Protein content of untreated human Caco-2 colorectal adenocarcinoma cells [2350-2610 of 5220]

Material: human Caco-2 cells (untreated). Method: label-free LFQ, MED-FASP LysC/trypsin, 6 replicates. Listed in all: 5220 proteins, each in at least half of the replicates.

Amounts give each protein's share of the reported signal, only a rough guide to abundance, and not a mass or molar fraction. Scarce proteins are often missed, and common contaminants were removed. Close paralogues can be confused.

2350. LINE-1 retrotransposable element ORF1 protein (L1RE1) — 50 ppm
2351. Retinol-binding protein 2 (RBP2) — 50 ppm
2352. Peptidyl-prolyl cis-trans isomerase G (PPIG) — 50 ppm
2353. Liprin-alpha-1 (PPFIA1) — 49 ppm
2354. Splicing factor 3B subunit 4 (SF3B4) — 49 ppm
2355. BH3-interacting domain death agonist (BID) — 49 ppm
2356. Protein YIF1A (YIF1A) — 49 ppm
2357. WD repeat-containing protein 18 (WDR18) — 49 ppm
2358. Nuclear pore complex protein Nup85 (NUP85) — 49 ppm
2359. Sorting nexin-8 (SNX8) — 49 ppm
2360. Golgin subfamily A member 5 (GOLGA5) — 49 ppm
2361. Tripartite motif-containing protein 3 (TRIM3) — 49 ppm
2362. Acylglycerol kinase, mitochondrial (AGK) — 49 ppm
2363. All-trans-retinol 13,14-reductase (RETSAT) — 49 ppm
2364. Rab3 GTPase-activating protein catalytic subunit (RAB3GAP1) — 49 ppm
2365. Rho guanine nucleotide exchange factor 12 (ARHGEF12) — 49 ppm
2366. Cysteine--tRNA ligase, cytoplasmic (CARS1) — 49 ppm
2367. Epidermal growth factor receptor substrate 15-like 1 (EPS15L1) — 49 ppm
2368. SCY1-like protein 2 (SCYL2) — 49 ppm
2369. Replication factor C subunit 4 (RFC4) — 49 ppm
2370. Charged multivesicular body protein 1a (CHMP1A) — 49 ppm
2371. Small ribosomal subunit protein mS27 (MRPS27) — 49 ppm
2372. Phosphatidate phosphatase LPIN3 (LPIN3) — 49 ppm
2373. Histone deacetylase complex subunit SAP130 (SAP130) — 49 ppm
2374. Testis-expressed protein 10 (TEX10) — 49 ppm
2375. tRNA methyltransferase 10 homolog C (TRMT10C) — 49 ppm
2376. tRNA endonuclease ANKZF1 (ANKZF1) — 49 ppm
2377. DENN domain-containing protein 5B (DENND5B) — 48 ppm
2378. Myomegalin (PDE4DIP) — 48 ppm
2379. Methylsterol monooxygenase 1 (MSMO1) — 48 ppm
2380. G-patch domain and KOW motifs-containing protein (GPKOW) — 48 ppm
2381. GDP-fucose protein O-fucosyltransferase 2 (POFUT2) — 48 ppm
2382. ATP-dependent RNA helicase DHX29 (DHX29) — 48 ppm
2383. Acidic leucine-rich nuclear phosphoprotein 32 family member E (ANP32E) — 48 ppm
2384. Vitamin K epoxide reductase complex subunit 1 (VKORC1) — 48 ppm
2385. Succinate dehydrogenase [ubiquinone] cytochrome b small subunit, mitochondrial (SDHD) — 48 ppm
2386. Small ribosomal subunit protein eS24 (RPS24) — 48 ppm
2387. Transformation/transcription domain-associated protein (TRRAP) — 48 ppm
2388. Transmembrane 9 superfamily member 1 (TM9SF1) — 48 ppm
2389. GRB10-interacting GYF protein 2 (GIGYF2) — 48 ppm
2390. Deoxyribonuclease TATDN1 (TATDN1) — 48 ppm
2391. Glia maturation factor beta (GMFB) — 48 ppm
2392. Ataxin-2 (ATXN2) — 48 ppm
2393. RNA N(6)-adenosine-methyltransferase METTL16 (METTL16) — 48 ppm
2394. Ras-related protein Rab-10 (RAB10) — 48 ppm
2395. RNA-binding protein RO60 (RO60) — 48 ppm
2396. Translational activator of cytochrome c oxidase 1 (TACO1) — 48 ppm
2397. NADPH-dependent 3-demethoxyubiquinone 3-hydroxylase, mitochondrial (COQ7) — 48 ppm
2398. Apoptosis regulator BAX (BAX) — 48 ppm
2399. Meprin A subunit alpha (MEP1A) — 48 ppm
2400. Arginyl-tRNA--protein transferase 1 (ATE1) — 48 ppm
2401. Adenosine 5'-monophosphoramidase HINT2 (HINT2) — 48 ppm
2402. Fragile X messenger ribonucleoprotein 1 (FMR1) — 48 ppm
2403. Protein FAM107B (FAM107B) — 48 ppm
2404. Ectonucleoside triphosphate diphosphohydrolase 8 (ENTPD8) — 48 ppm
2405. Gigaxonin (GAN) — 48 ppm
2406. Son of sevenless homolog 1 (SOS1) — 48 ppm
2407. TBC1 domain family member 23 (TBC1D23) — 48 ppm
2408. Lysine-specific histone demethylase 1A (KDM1A) — 48 ppm
2409. ATP-dependent clpX-like chaperone, mitochondrial (CLPX) — 48 ppm
2410. Glutathione S-transferase 3, mitochondrial (MGST3) — 48 ppm
2411. Vacuolar-sorting protein SNF8 (SNF8) — 47 ppm
2412. Inner nuclear membrane protein Man1 (LEMD3) — 47 ppm
2413. Replication termination factor 2 (RTF2) — 47 ppm
2414. Thimet oligopeptidase (THOP1) — 47 ppm
2415. Protein spinster homolog 1 (SPNS1) — 47 ppm
2416. Surfeit locus protein 6 (SURF6) — 47 ppm
2417. Golgin subfamily A member 3 (GOLGA3) — 47 ppm
2418. pre-mRNA 3' end processing protein WDR33 (WDR33) — 47 ppm
2419. ATP-binding cassette sub-family F member 3 (ABCF3) — 47 ppm
2420. Conserved oligomeric Golgi complex subunit 8 (COG8) — 47 ppm
2421. Cytochrome b5 (CYB5A) — 47 ppm
2422. Eukaryotic translation elongation factor 1 epsilon-1 (EEF1E1) — 47 ppm
2423. Alpha-aminoadipic semialdehyde synthase, mitochondrial (AASS) — 47 ppm
2424. Developmentally-regulated GTP-binding protein 2 (DRG2) — 47 ppm
2425. GDH/6PGL endoplasmic bifunctional protein (H6PD) — 47 ppm
2426. Coiled-coil domain-containing protein 22 (CCDC22) — 47 ppm
2427. Acetoacetyl-CoA synthetase (AACS) — 47 ppm
2428. Sequestosome-1 (SQSTM1) — 47 ppm
2429. RNA-binding protein 4 (RBM4) — 47 ppm
2430. Lysine-specific demethylase 2A (KDM2A) — 47 ppm
2431. Vacuolar protein sorting-associated protein 16 homolog (VPS16) — 47 ppm
2432. Protein flightless-1 homolog (FLII) — 47 ppm
2433. Tubulin-specific chaperone D (TBCD) — 47 ppm
2434. Protein NipSnap homolog 3A (NIPSNAP3A) — 47 ppm
2435. Acyl-coenzyme A thioesterase 8 (ACOT8) — 47 ppm
2436. Protein S100-A16 (S100A16) — 46 ppm
2437. Transmembrane protein 177 (TMEM177) — 46 ppm, found in 5 of 6
2438. Guanine nucleotide-binding protein subunit alpha-13 (GNA13) — 46 ppm
2439. Bcl-2-like protein 1 (BCL2L1) — 46 ppm
2440. Progranulin (GRN) — 46 ppm
2441. WD repeat-containing protein 37 (WDR37) — 46 ppm
2442. BRISC and BRCA1-A complex member 2 (BABAM2) — 46 ppm
2443. Cytochrome P450 1A1 (CYP1A1) — 46 ppm
2444. Splicing factor 3B subunit 5 (SF3B5) — 46 ppm
2445. Secretory carrier-associated membrane protein 1 (SCAMP1) — 46 ppm
2446. SH3 domain-binding glutamic acid-rich-like protein 2 (SH3BGRL2) — 46 ppm
2447. ATP-dependent DNA/RNA helicase DHX36 (DHX36) — 46 ppm
2448. ATPase WRNIP1 (WRNIP1) — 46 ppm
2449. Transforming growth factor-beta-induced protein ig-h3 (TGFBI) — 46 ppm
2450. Protein O-mannosyl-transferase TMTC3 (TMTC3) — 46 ppm
2451. WASH complex subunit 4 (WASHC4) — 46 ppm
2452. Lysosomal acid phosphatase (ACP2) — 46 ppm
2453. Palmitoyl-protein thioesterase 1 (PPT1) — 46 ppm
2454. Nucleoporin NUP35 (NUP35) — 46 ppm
2455. Fibronectin type-III domain-containing protein 3A (FNDC3A) — 46 ppm
2456. NACHT, LRR and PYD domains-containing protein 2 (NLRP2) — 46 ppm
2457. U8 snoRNA-decapping enzyme (NUDT16) — 46 ppm
2458. Protein ITPRID2 (ITPRID2) — 46 ppm
2459. Formin-binding protein 1-like (FNBP1L) — 46 ppm
2460. SRSF protein kinase 1 (SRPK1) — 46 ppm
2461. ATP-binding cassette sub-family C member 2 (ABCC2) — 46 ppm
2462. NADH dehydrogenase [ubiquinone] 1 beta subcomplex subunit 8, mitochondrial (NDUFB8) — 46 ppm
2463. Dual specificity mitogen-activated protein kinase kinase 1 (MAP2K1) — 46 ppm
2464. Vacuolar protein sorting-associated protein 11 homolog (VPS11) — 46 ppm
2465. UPF0598 protein C8orf82 (C8orf82) — 46 ppm
2466. Dynein light chain Tctex-type 1 (DYNLT1) — 46 ppm
2467. Tensin-1 (TNS1) — 46 ppm
2468. Phosphoprotein associated with glycosphingolipid-enriched microdomains 1 (PAG1) — 46 ppm
2469. Cleavage and polyadenylation specificity factor subunit 3 (CPSF3) — 46 ppm
2470. Galectin-1 (LGALS1) — 46 ppm
2471. Claudin-7 (CLDN7) — 46 ppm
2472. Methylthioribose-1-phosphate isomerase (MRI1) — 46 ppm
2473. Protein kinase C iota type (PRKCI) — 45 ppm
2474. Methylosome subunit pICln (CLNS1A) — 45 ppm
2475. Peroxisomal trans-2-enoyl-CoA reductase (PECR) — 45 ppm
2476. Transmembrane protein 263 (TMEM263) — 45 ppm
2477. Ubiquinone biosynthesis monooxygenase COQ6, mitochondrial (COQ6) — 45 ppm
2478. Large ribosomal subunit protein eL43 (RPL37A) — 45 ppm
2479. RNA 3'-terminal phosphate cyclase (RTCA) — 45 ppm
2480. Protein FAM83H (FAM83H) — 45 ppm
2481. V-type proton ATPase subunit S1 (ATP6AP1) — 45 ppm
2482. TBC1 domain family member 15 (TBC1D15) — 45 ppm
2483. Interferon regulatory factor 6 (IRF6) — 45 ppm
2484. Integrin beta-4 (ITGB4) — 45 ppm
2485. Retinol dehydrogenase 10 (RDH10) — 45 ppm
2486. Mothers against decapentaplegic homolog 3 (SMAD3) — 45 ppm
2487. E3 ubiquitin-protein ligase UBR5 (UBR5) — 45 ppm
2488. Outer mitochondrial transmembrane helix translocase (ATAD1) — 45 ppm
2489. DnaJ homolog subfamily B member 12 (DNAJB12) — 45 ppm
2490. Insulin-like growth factor 2 (IGF2) — 45 ppm
2491. Vacuolar protein sorting-associated protein 28 homolog (VPS28) — 45 ppm
2492. F-BAR domain only protein 2 (FCHO2) — 45 ppm
2493. Dipeptidyl peptidase 9 (DPP9) — 45 ppm
2494. E3 ubiquitin-protein ligase Midline-1 (MID1) — 45 ppm
2495. Muscleblind-like protein 1 (MBNL1) — 45 ppm
2496. Proline-rich protein 15-like protein (PRR15L) — 45 ppm
2497. COP9 signalosome complex subunit 7a (COPS7A) — 45 ppm
2498. Large ribosomal subunit protein uL14m (MRPL14) — 45 ppm
2499. Hippocalcin-like protein 1 (HPCAL1/HPCA) — 45 ppm
2500. ATP synthase F(1) complex subunit delta, mitochondrial (ATP5F1D) — 45 ppm
2501. 2-methoxy-6-polyprenyl-1,4-benzoquinol methylase, mitochondrial (COQ5) — 45 ppm
2502. Charged multivesicular body protein 6 (CHMP6) — 45 ppm
2503. E3 ubiquitin-protein ligase listerin (LTN1) — 45 ppm
2504. Small ribosomal subunit protein mS34 (MRPS34) — 45 ppm
2505. Chromobox protein homolog 5 (CBX5) — 44 ppm
2506. Protein phosphatase 1A (PPM1A) — 44 ppm
2507. Exocyst complex component 5 (EXOC5) — 44 ppm
2508. Small ribosomal subunit protein mS39 (PTCD3) — 44 ppm
2509. LanC-like protein 2 (LANCL2) — 44 ppm
2510. Tubulin gamma-1 chain (TUBG1/TUBG2) — 44 ppm
2511. Sideroflexin-5 (SFXN5) — 44 ppm
2512. Ras-related protein Rab-8A (RAB8A) — 44 ppm
2513. MYND-type zinc finger-containing chromatin reader ZMYND8 (ZMYND8) — 44 ppm
2514. Uncharacterized protein C6orf132 (C6orf132) — 44 ppm
2515. Protein odr-4 homolog (ODR4) — 44 ppm
2516. Tubulin-folding cofactor B (TBCB) — 44 ppm
2517. Toll-interacting protein (TOLLIP) — 44 ppm
2518. Inositol-trisphosphate 3-kinase A (ITPKA) — 44 ppm
2519. Trafficking protein particle complex subunit 9 (TRAPPC9) — 44 ppm
2520. Trimeric intracellular cation channel type B (TMEM38B) — 44 ppm
2521. Proteasome assembly chaperone 1 (PSMG1) — 44 ppm
2522. Isopentenyl-diphosphate Delta-isomerase 1 (IDI1) — 44 ppm
2523. Transducin-like enhancer protein 3 (TLE3) — 44 ppm
2524. cAMP-regulated phosphoprotein 19 (ARPP19) — 44 ppm
2525. Phosphomevalonate kinase (PMVK) — 44 ppm
2526. Chloride intracellular channel protein 3 (CLIC3) — 44 ppm
2527. Tumor protein D53 (TPD52L1) — 44 ppm
2528. Zinc finger Ran-binding domain-containing protein 2 (ZRANB2) — 44 ppm
2529. Glycine cleavage system H protein, mitochondrial (GCSH) — 44 ppm
2530. Sorting nexin-6 (SNX6) — 44 ppm
2531. WASH complex subunit 5 (WASHC5) — 44 ppm
2532. Serine/threonine-protein kinase TAO3 (TAOK3) — 44 ppm
2533. Multifunctional procollagen lysine hydroxylase and glycosyltransferase LH3 (PLOD3) — 43 ppm
2534. Transcription factor GATA-6 (GATA6) — 43 ppm
2535. Thiopurine S-methyltransferase (TPMT) — 43 ppm
2536. Ubiquitin carboxyl-terminal hydrolase 15 (USP15) — 43 ppm
2537. SWI/SNF-related matrix-associated actin-dependent regulator of chromatin subfamily E member 1 (SMARCE1) — 43 ppm
2538. Signal recognition particle subunit SRP54 (SRP54) — 43 ppm
2539. Vesicle transport protein GOT1B (GOLT1B) — 43 ppm
2540. Scaffold attachment factor B2 (SAFB2) — 43 ppm
2541. Nucleolar complex protein 2 homolog (NOC2L) — 43 ppm
2542. Transducin beta-like protein 3 (TBL3) — 43 ppm
2543. NADH-cytochrome b5 reductase 1 (CYB5R1) — 43 ppm
2544. Pre-mRNA-splicing factor ATP-dependent RNA helicase DHX16 (DHX16) — 43 ppm
2545. Centromere/kinetochore protein zw10 homolog (ZW10) — 43 ppm
2546. Nuclear receptor-binding factor 2 (NRBF2) — 43 ppm
2547. Ribosome biogenesis protein WDR12 (WDR12) — 43 ppm
2548. Caspase-6 (CASP6) — 43 ppm
2549. Vezatin (VEZT) — 43 ppm
2550. Serine/threonine-protein phosphatase 6 regulatory subunit 1 (PPP6R1) — 43 ppm
2551. Poliovirus receptor (PVR) — 43 ppm
2552. Pleckstrin homology domain-containing family A member 1 (PLEKHA1) — 43 ppm
2553. WD repeat-containing protein 5 (WDR5) — 43 ppm
2554. NudC domain-containing protein 1 (NUDCD1) — 43 ppm
2555. Septin-10 (SEPTIN10) — 43 ppm
2556. Armadillo repeat-containing protein 1 (ARMC1) — 43 ppm
2557. Protein phosphatase 1 regulatory subunit 7 (PPP1R7) — 43 ppm
2558. Phospholipase A-2-activating protein (PLAA) — 43 ppm
2559. THO complex subunit 1 (THOC1) — 43 ppm
2560. Chaperone Ric-8A (RIC8A) — 43 ppm
2561. Superkiller complex protein 8 (SKIC8) — 43 ppm
2562. Conserved oligomeric Golgi complex subunit 6 (COG6) — 43 ppm
2563. Guanylyl cyclase C (GUCY2C) — 43 ppm
2564. Zinc finger and BTB domain-containing protein 38 (ZBTB38) — 43 ppm, found in 5 of 6
2565. WD repeat-containing protein 82 (WDR82) — 43 ppm
2566. Charged multivesicular body protein 4a (CHMP4A) — 43 ppm
2567. Replication factor C subunit 5 (RFC5) — 43 ppm
2568. Sideroflexin-4 (SFXN4) — 43 ppm
2569. Ribosyldihydronicotinamide dehydrogenase [quinone] (NQO2) — 43 ppm
2570. Ran-binding protein 3 (RANBP3) — 42 ppm
2571. WD repeat-containing protein 55 (WDR55) — 42 ppm
2572. Oxysterol-binding protein-related protein 2 (OSBPL2) — 42 ppm
2573. Na(+)/H(+) exchange regulatory cofactor NHE-RF2 (NHERF2) — 42 ppm
2574. Alpha-centractin (ACTR1A) — 42 ppm
2575. Phosphatidylinositol 5-phosphate 4-kinase type-2 gamma (PIP4K2C) — 42 ppm
2576. Dyslexia-associated protein KIAA0319-like protein (KIAA0319L) — 42 ppm
2577. HLA class II histocompatibility antigen gamma chain (CD74) — 42 ppm
2578. Casein kinase I isoform alpha (CSNK1A1) — 42 ppm
2579. L-fucose kinase (FCSK) — 42 ppm
2580. Pogo transposable element with ZNF domain (POGZ) — 42 ppm
2581. Protein HGH1 homolog (HGH1) — 42 ppm
2582. Forkhead box protein K1 (FOXK1) — 42 ppm
2583. ATP-dependent RNA helicase DDX50 (DDX50) — 42 ppm
2584. Myosin light chain kinase, smooth muscle (MYLK) — 42 ppm
2585. Alpha-globin transcription factor CP2 (TFCP2) — 42 ppm
2586. Immunoglobulin superfamily member 3 (IGSF3) — 42 ppm
2587. 2-aminoethanethiol dioxygenase (ADO) — 42 ppm
2588. Rho guanine nucleotide exchange factor 10-like protein (ARHGEF10L) — 42 ppm
2589. DNA polymerase zeta catalytic subunit (REV3L) — 42 ppm, found in 4 of 6
2590. Rabankyrin-5 (ANKFY1) — 42 ppm
2591. Tyrosine-protein phosphatase non-receptor type 6 (PTPN6) — 42 ppm
2592. Transcriptional repressor p66-alpha (GATAD2A) — 42 ppm
2593. DnaJ homolog subfamily C member 9 (DNAJC9) — 42 ppm
2594. Zinc finger CCCH domain-containing protein 14 (ZC3H14) — 42 ppm
2595. Ribosome biogenesis protein BRX1 homolog (BRIX1) — 42 ppm
2596. Cyclin-G-associated kinase (GAK) — 42 ppm
2597. Cytochrome c oxidase assembly factor 6 homolog (COA6) — 42 ppm
2598. FUN14 domain-containing protein 2 (FUNDC2) — 42 ppm
2599. Mitochondrial import inner membrane translocase subunit TIM50 (TIMM50) — 41 ppm
2600. RING finger protein 214 (RNF214) — 41 ppm
2601. Claudin-1 (CLDN1) — 41 ppm
2602. Tetraspanin-6 (TSPAN6) — 41 ppm
2603. Ethylmalonyl-CoA decarboxylase (ECHDC1) — 41 ppm
2604. Protein O-glucosyltransferase 3 (POGLUT3) — 41 ppm
2605. Ribosome biogenesis protein BOP1 (BOP1) — 41 ppm
2606. Inositol monophosphatase 1 (IMPA1) — 41 ppm
2607. Mth938 domain-containing protein (AAMDC) — 41 ppm, found in 5 of 6
2608. Thioredoxin-related transmembrane protein 2 (TMX2) — 41 ppm
2609. GDP-fucose protein O-fucosyltransferase 1 (POFUT1) — 41 ppm
2610. Dolichyl pyrophosphate Glc1Man9GlcNAc2 alpha-1,3-glucosyltransferase (ALG8) — 41 ppm